## Os07g0162900 protein (Os07g0162900) in Oryza sativa

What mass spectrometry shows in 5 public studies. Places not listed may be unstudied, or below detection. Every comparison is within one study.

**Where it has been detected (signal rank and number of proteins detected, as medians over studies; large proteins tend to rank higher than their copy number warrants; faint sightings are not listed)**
seed: no. 1300 of 6000 (1 study)
shoot (Oryza sativa with Rhizoctonia solani): no. 1300 of 4300 (1 study)
shoot: no. 1300 of 4300 (1 study)
cultured cells: no. 910 of 1900 (1 study)
leaf: no. 2200 of 7500 (3 studies, 2200 to 3000)

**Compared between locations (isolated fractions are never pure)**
Oryza sativa; seed vs leaf: 2.1× higher (n=3)